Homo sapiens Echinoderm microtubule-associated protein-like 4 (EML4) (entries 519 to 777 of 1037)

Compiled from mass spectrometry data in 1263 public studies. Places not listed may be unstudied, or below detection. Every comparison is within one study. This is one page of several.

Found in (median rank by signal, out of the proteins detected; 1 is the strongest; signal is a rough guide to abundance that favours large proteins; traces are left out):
- colon submucosa/wall — rank 1300 of 3000 (1 study)
- P12-ICHIKAWA cells — rank 1400 of 3300 (1 study)
- A1847 cells — rank 1600 of 4400 (1 study)
- PL-21 cells — rank 1800 of 5700 (1 study)
- tubulointerstitium — rank 860 of 1300 (1 study)
- Ishikawa cells — rank 1800 of 5400 (2 studies, 870 to 2700)
- teratoma — rank 1400 of 3400 (1 study)
- UMRC-2 cells — rank 1200 of 2400 (1 study)
- H1792 cells — rank 1300 of 2900 (1 study)
- K562 cells — rank 1900 of 6000 (22 studies, middle half 1600 to 2100)
- chronic lymphocytic leukemia cells — rank 1500 of 3800 (3 studies, 1300 to 1600)
- UPMD2 cells — rank 1400 of 3200 (1 study)
- MCF-7 cells — rank 1700 of 4800 (26 studies, middle half 1400 to 2300)
- LNCaP cells — rank 1900 of 6100 (6 studies, 1000 to 3200)
- EGI-1 cells — rank 1900 of 5800 (1 study)
- platelets — rank 1500 of 3500 (4 studies, 710 to 1700)
- fibroblasts (Homo sapiens with Human betaherpesvirus 5) — rank 2000 of 6900 (1 study)
- stem cell-derived islets — rank 1700 of 4700 (1 study)
- SK-MEL-2 cells — rank 2000 of 6600 (1 study)
- myoblasts — rank 1400 of 3400 (1 study)
- NCM460 cells — rank 910 of 1300 (1 study)
- NCI-H292 cells — rank 1900 of 6000 (1 study)
- trophectoderm-like cells — rank 2300 of 8600 (1 study)
- LM3 cells — rank 1800 of 5300 (1 study)
- ES-2 cells — rank 1800 of 4800 (1 study)
- OE19 cells — rank 1400 of 3200 (1 study)
- astrocytes — rank 1600 of 4000 (3 studies, 1300 to 2200)
- fibroblasts — rank 2100 of 6800 (5 studies, 1200 to 2800)
- Hs 578T cells — rank 1900 of 5600 (2 studies, 1200 to 2600)
- thoracic aorta — rank 2100 of 6800 (1 study)
- sperm — rank 1700 of 4500 (6 studies, 1200 to 2900)
- mammary xenograft tumor (Homo sapiens with Mus musculus) — rank 2300 of 8100 (1 study)
- cortical plate — rank 1300 of 2600 (1 study)
- organotypic epidermis — rank 2100 of 6700 (1 study)
- lung adenocarcinoma cells — rank 2200 of 7100 (2 studies, 1700 to 2600)
- MFM223 and MDA-MB-231 cells — rank 2100 of 6900 (1 study)
- MOLT-16 cells — rank 1500 of 3400 (1 study)
- CuFi-5 cells — rank 1600 of 3700 (1 study)
- MDA-MB-231-LM2 cells — rank 1900 of 5600 (1 study)
- SNU-387 cells — rank 2100 of 6300 (2 studies, 1800 to 2400)
- endothelial colony forming cells — rank 2400 of 8300 (1 study)
- JHOC-5 cells — rank 2200 of 6900 (2 studies, 2100 to 2200)
- dermal fibroblasts — rank 2000 of 5700 (8 studies, middle half 1500 to 2100)
- A431 cells — rank 2300 of 7900 (3 studies, 850 to 3200)
- LX-2 cells — rank 2200 of 7300 (2 studies, 2200 to 2300)
- vertebra — rank 2000 of 5700 (1 study)
- MKN45 cells — rank 1300 of 2400 (1 study)
- synovial fibroblasts — rank 2000 of 6000 (1 study)
- A375 cells — rank 2100 of 6000 (12 studies, middle half 1900 to 2400)
- skin fibroblasts — rank 1700 of 4300 (6 studies, 810 to 2800)
- LNCaP-abl cells — rank 1200 of 1900 (1 study)
- Caki-1 cells — rank 1600 of 3400 (1 study)
- MM6 cells — rank 2100 of 5900 (1 study)
- urinary bladder — rank 1800 of 4600 (1 study)
- HUVEC — rank 2300 of 7500 (4 studies, 2200 to 2600)
- lymph node — rank 1200 of 2000 (1 study)
- thymus — rank 1500 of 3100 (1 study)
- 22Rv1 cells — rank 2000 of 5200 (7 studies, 1100 to 3000)
- bile duct — rank 1800 of 4600 (1 study)
- epithelial cells — rank 1400 of 2900 (1 study)
- SCC61 cells — rank 1600 of 3300 (1 study)
- NCH82 cells — rank 1400 of 2600 (1 study)
- Mono-Mac-6 cells — rank 2100 of 6000 (1 study)
- skull — rank 1800 of 4200 (2 studies, 1600 to 2000)
- LOUCY cells — rank 1700 of 3600 (1 study)
- proximal tubular epithelial cells — rank 2200 of 6400 (1 study)
- PLB-985 cells — rank 2100 of 5900 (1 study)
- T-ALL cells — rank 2400 of 7500 (1 study)
- HK-2 cells (Homo sapiens with Severe acute respiratory syndrome coronavirus 2) — rank 1800 of 4300 (1 study)
- SK-HEP-1 cells — rank 1700 of 3600 (1 study)
- pancreatic stellate cells — rank 1400 of 2600 (2 studies, 610 to 2200)
- MEG-01 cells — rank 2400 of 7300 (2 studies, 2200 to 2600)
- EOL-1 cells — rank 2100 of 5900 (1 study)
- Kasumi-1 cells — rank 1900 of 4500 (3 studies, 1100 to 3000)
- HFF-1 cells — rank 1900 of 4700 (4 studies, 1600 to 2200)
- small airway — rank 1400 of 2600 (1 study)
- differentiated neurons — rank 1600 of 3200 (1 study)
- HT-1080 cells — rank 2200 of 6200 (4 studies, 1800 to 2700)
- prostate cancer cells — rank 2600 of 8400 (2 studies, 2300 to 2900)
- ML-2 cells — rank 2100 of 5800 (1 study)
- Ramos cells — rank 2100 of 5500 (4 studies, 1700 to 2500)
- H4 cells — rank 2000 of 5100 (1 study)
- HSB-2 cells — rank 1600 of 3300 (1 study)
- THP-1 cells — rank 2200 of 5900 (13 studies, middle half 1500 to 2500)
- air-liquid interface bronchial epithelial cultures (Homo sapiens with Rhinovirus C) — rank 1200 of 1900 (1 study)
- OVSAHO cells — rank 2000 of 5000 (1 study)
- pelvis — rank 2100 of 5400 (1 study)
- hippocampal graft (Homo sapiens with Mus musculus) — rank 2500 of 7600 (1 study)
- monocytes — rank 1600 of 3000 (3 studies, 1400 to 1800)
- MV4-11 cells — rank 2400 of 7000 (4 studies, 1800 to 3200)
- CD4+ CAR-T cells — rank 2100 of 5100 (1 study)
- prostate — rank 2000 of 4700 (2 studies, 1600 to 2400)
- sonicate fluid — rank 1500 of 2700 (1 study)
- RCC4 cells — rank 2300 of 6300 (1 study)
- HPB-ALL cells — rank 1700 of 3200 (1 study)
- RT-112 cells — rank 1500 of 2600 (2 studies, 1300 to 1700)
- MCF10A cells — rank 2300 of 6000 (8 studies, middle half 1800 to 2500)
- HMC3 cells — rank 2600 of 8100 (2 studies, 1600 to 3700)
- frontal lobe — rank 1600 of 3000 (1 study)
- brain endothelial cells — rank 2700 of 8500 (1 study)
- ECRF24 cells — rank 1700 of 3300 (1 study)
- HCT-15 cells — rank 2300 of 5900 (2 studies, 1300 to 3300)
- liver endothelial cells — rank 2700 of 8400 (1 study)
- N/TERT keratinocytes — rank 2000 of 4700 (1 study)
- differentiated neural progenitor cells — rank 2300 of 5900 (1 study)
- BJ-5ta cells — rank 2400 of 6400 (1 study)
- carotid atherosclerotic plaque — rank 2000 of 4400 (1 study)
- MCF7-TR cells — rank 1700 of 3100 (1 study)
- prostate tumor orthograft (Homo sapiens with Mus musculus) — rank 1700 of 3100 (1 study)
- AML blasts — rank 2300 of 5800 (2 studies, 2000 to 2700)
- MOLM-13 cells — rank 2300 of 5800 (3 studies, 2200 to 2800)
- CCRF-CEM cells — rank 1800 of 3600 (1 study)
- bone marrow stromal stem cells — rank 1900 of 3700 (1 study)
- AML cells — rank 2300 of 5800 (4 studies, 210 to 3400)
- cardiac endothelial cells — rank 2800 of 8400 (1 study)
- HPDE cells — rank 1600 of 2500 (1 study)
- skin mast cells — rank 1700 of 2900 (1 study)
- HepaRG cells — rank 1500 of 2300 (2 studies)
- EBC-1 cells — rank 2600 of 7100 (1 study)
- aortic endothelial cells — rank 2400 of 6100 (2 studies, 2100 to 2700)
- 143B cells — rank 2100 of 4500 (1 study)
- prefrontal cortex — rank 2900 of 8500 (1 study)
- keratinocytes — rank 2000 of 4100 (6 studies, 600 to 2600)
- BT40 cells — rank 2100 of 4600 (1 study)
- adipose tissue mast cells — rank 1700 of 3000 (1 study)
- RPE1 cells — rank 2300 of 5100 (2 studies, 1700 to 2800)
- LGG275 astrocytoma cells — rank 2300 of 5300 (1 study)
- Jurkat cells — rank 2600 of 6800 (11 studies, middle half 2100 to 3100)
- JSQ-3 cells — rank 1800 of 3300 (1 study)
- PEER cells — rank 1800 of 3400 (1 study)
- ME-1 cells — rank 2400 of 5800 (1 study)
- OCI-AML5 cells — rank 2500 of 5900 (1 study)
- olfactory neuroepithelial cells — rank 1700 of 2900 (1 study)
- QBI-293 cells — rank 2700 of 7000 (1 study)
- SK-OV-3 cells — rank 2100 of 4400 (4 studies, 1700 to 2700)
- OCI-AML3 cells — rank 2300 of 5200 (2 studies, 2100 to 2500)
- kidney endothelial cells — rank 3000 of 8500 (1 study)
- circulating osteoprogenitor cells — rank 1700 of 2900 (1 study)
- femoral artery — rank 2000 of 3600 (1 study)
- mobilized peripheral blood CD34+ cells — rank 3000 of 8300 (1 study)
- lung endothelial cells — rank 3000 of 8500 (1 study)
- cardiac organoids — rank 2400 of 5100 (2 studies, 1900 to 2800)
- gingival crevicular fluid (Homo sapiens with microbial community) — rank 1600 of 2500 (1 study)
- cultured breast cell line — rank 2800 of 6900 (1 study)
- blood outgrowth endothelial cells — rank 3000 of 8300 (1 study)
- astrocytes (Homo sapiens with Severe acute respiratory syndrome coronavirus 2) — rank 2500 of 5600 (1 study)
- glioblastoma tumor — rank 1900 of 3100 (1 study)
- epidermis of skin equivalent — rank 2000 of 3700 (1 study)
- meninges — rank 1700 of 2400 (1 study)
- limbal epithelial stem cells — rank 2200 of 4100 (1 study)
- HFF-1 cells (Homo sapiens with Human betaherpesvirus 5) — rank 2400 of 5100 (1 study)
- T47D cells — rank 2600 of 5600 (5 studies, 1600 to 3400)
- visceral adipose tissue — rank 1700 of 2500 (1 study)
- dermal lymphatic endothelial cells — rank 2300 of 4600 (1 study)
- H1975 cells — rank 1900 of 3000 (1 study)
- cardiac microtissue — rank 2000 of 3300 (1 study)
- HMEC-1 cells — rank 2000 of 3300 (1 study)
- DU145 cells — rank 2700 of 6200 (2 studies, 1600 to 3900)
- astrocytes (Homo sapiens with Human immunodeficiency virus 1 with Severe acute respiratory syndrome coronavirus 2) — rank 2600 of 5600 (1 study)
- RPTEC/TERT1 cells — rank 2200 of 4000 (1 study)
- NCI-H1650 cells — rank 2000 of 3300 (1 study)
- endothelial cells — rank 2300 of 4300 (1 study)
- temporal artery — rank 2300 of 4200 (1 study)
- SCaBER cells — rank 2600 of 5400 (1 study)
- double-positive cells — rank 2700 of 5800 (1 study)
- craniopharyngioma — rank 2600 of 5300 (1 study)
- neurons — rank 2700 of 5800 (1 study)
- MelJuSo cells — rank 2900 of 6700 (1 study)
- DKFZ-BT40 cells — rank 2700 of 5600 (1 study)
- brain — rank 2900 of 6300 (1 study)
- mitral valve — rank 2000 of 3000 (1 study)
- acute myeloid leukemia cells — rank 2400 of 4300 (1 study)
- skull bone marrow — rank 2400 of 4300 (1 study)
- tumor-associated macrophages — rank 2500 of 4700 (2 studies, 420 to 4600)
- coronary artery endothelial cells — rank 2600 of 4800 (2 studies, 2300 to 2800)
- rectal cancer — rank 2400 of 4000 (1 study)
- brain microvascular endothelial cells — rank 2600 of 4900 (5 studies, 2200 to 3000)
- DKFZ-BT66 cells — rank 2800 of 5700 (1 study)
- umbilical vein endothelial cells — rank 2800 of 5600 (4 studies, 2000 to 3600)
- A375R cells — rank 2800 of 5600 (1 study)
- RERF-LC-KJ cells — rank 2100 of 3300 (1 study)
- iPSC-derived endothelial cells — rank 3100 of 6700 (1 study)
- Tig120 fibroblasts — rank 2200 of 3500 (1 study)
- paraganglioma — rank 2200 of 3500 (1 study)
- hippocampus — rank 2400 of 4100 (1 study)
- HFF-1 cells (Homo sapiens with Monkeypox virus) — rank 2100 of 3000 (1 study)
- aortic smooth muscle cells — rank 2800 of 5300 (1 study)
- diffuse intrinsic pontine glioma cells — rank 2400 of 3800 (1 study)
- HFFF-TERT fibroblasts (Homo sapiens with human cytomegalovirus) — rank 2900 of 5800 (1 study)
- naive pluripotent stem cells — rank 2500 of 4300 (1 study)
- leukemic stem/progenitor cells — rank 3500 of 7800 (1 study)
- OCI-AML2 cells — rank 3100 of 6100 (1 study)
- high-grade glioma — rank 2700 of 4600 (1 study)
- ALL-SIL cells — rank 2300 of 3300 (1 study)
- HGEK-16 gingival keratinocytes (Homo sapiens with Aggregatibacter actinomycetemcomitans) — rank 2300 of 3300 (1 study)
- 3D bone model — rank 2300 of 3300 (1 study)
- HGEK-16 gingival keratinocytes (Homo sapiens with Aggregatibacter aphrophilus) — rank 2300 of 3300 (1 study)
- white matter — rank 3400 of 6900 (1 study)
- HCC1937 cells — rank 2600 of 4100 (1 study)
- cultured adipocytes — rank 3200 of 6000 (1 study)
- skin organoid epidermis — rank 3500 of 7100 (1 study)
- myocardium — rank 3200 of 6000 (1 study)
- peripheral blood leukemia cells — rank 3100 of 5600 (3 studies, 1900 to 3800)
- THP-1 cells (Homo sapiens with Semliki Forest virus) — rank 2900 of 4900 (1 study)
- MUTZ-3 cells — rank 2700 of 4200 (1 study)
- right atrium — rank 3100 of 5200 (2 studies, 2800 to 3400)
- telencephalic organoids — rank 3300 of 5900 (1 study)
- HK-2 cells — rank 2900 of 4600 (2 studies, 2900 to 3000)
- pelvis bone marrow — rank 3200 of 5500 (1 study)
- left ventricle — rank 3400 of 6200 (3 studies, 2300 to 4700)
- occipital artery — rank 2800 of 4200 (1 study)
- MDA-MB-415 cells — rank 2800 of 4000 (1 study)
- peripheral blood AML blasts — rank 3400 of 5500 (1 study)
- IMR-90 cells — rank 4000 of 7500 (1 study)
- articular chondrocytes — rank 4000 of 7200 (1 study)
- substantia nigra — rank 3400 of 5000 (2 studies, 3300 to 3400)
- HEL cells — rank 3500 of 5500 (1 study)
- skin tumor — rank 3900 of 6500 (1 study)
- left atrium — rank 3500 of 5300 (1 study)
- N/TERT-1 keratinocytes — rank 4600 of 6900 (1 study)

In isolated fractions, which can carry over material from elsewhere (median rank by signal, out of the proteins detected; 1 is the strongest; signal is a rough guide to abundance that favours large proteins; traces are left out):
- MIHA cells, extracellular vesicles — rank 49 of 1800 (1 study)
- THP-1 macrophages, culture medium — rank 48 of 1200 (1 study)
- PANC-1 cells, culture medium — rank 140 of 2800 (1 study)
- bronchoalveolar lavage fluid, depleted of abundant proteins — rank 170 of 1700 (1 study)
- DiFi cells, extracellular nanoparticles — rank 160 of 1300 (1 study)
- MHCC97L cells, extracellular vesicles — rank 170 of 1500 (1 study)
- HAP1 cells, nucleus — rank 220 of 2400 (1 study)
- MHCCLM3 cells, extracellular vesicles — rank 190 of 1500 (1 study)
- Huh7 cells, cytoplasm — rank 370 of 5700 (1 study)
- SUIT-2 cells, culture medium — rank 230 of 1900 (1 study)
- endothelial cell-pericyte junctions, cell-cell junctions — rank 150 of 630 (1 study)
- AC16 cells, extracellular vesicles — rank 270 of 2000 (1 study)
- SH-SY5Y cells, mitochondria — rank 460 of 3000 (1 study)
- HEK293 cells, nucleoplasm — rank 560 of 4000 (1 study)
- lung cancer cell lines, culture medium — rank 610 of 4100 (1 study)
- iPSC-derived cortical neurons, insoluble fraction — rank 540 of 3200 (1 study)
- LS1034 cells, culture medium — rank 740 of 5700 (1 study)
- liver, low-speed pellet — rank 610 of 3600 (1 study)
- HEK293F cells, sucrose cushion pellet — rank 460 of 2000 (1 study)
- COLO 205 cells, culture medium — rank 530 of 2200 (1 study)
- NBL-S cells, plasma membrane — rank 800 of 4800 (1 study)
- HEK293F cells, cytoplasm — rank 880 of 5700 (1 study)
- COLO 205 cells, extracellular vesicles — rank 540 of 2100 (1 study)
- colorectal cancer cell lines, culture medium — rank 760 of 4100 (1 study)
- virions (Zaire ebolavirus with Homo sapiens) — rank 690 of 3300 (1 study)
- pancreatic cancer cell lines, culture medium — rank 780 of 4100 (1 study)
- cancer-associated fibroblasts, culture medium — rank 780 of 4100 (1 study)
- fibroblasts, organelles (Homo sapiens with Murine respirovirus) — rank 1000 of 6700 (1 study)
- MDA-MB-231 cells, sheddome supernatant — rank 580 of 2100 (1 study)
- A549 cells, culture medium — rank 680 of 2900 (2 studies, 400 to 960)
- Caco-2 cells, culture medium — rank 580 of 2000 (1 study)
- liver, microsomes — rank 820 of 3800 (1 study)
- HCT116 cells, cytoplasm — rank 700 of 2700 (1 study)
- PC-3 cells, extracellular vesicles — rank 800 of 3600 (1 study)
- fibroblasts, organelles — rank 1100 of 6700 (1 study)
- K562 cells, NP-40-soluble fraction — rank 1000 of 5400 (1 study)
- pancreatic cancer cell lines, cell surface — rank 870 of 3600 (1 study)
- Expi293F cells, extracellular vesicles — rank 800 of 2900 (1 study)
- fibroblasts, cytosol — rank 1200 of 6100 (1 study)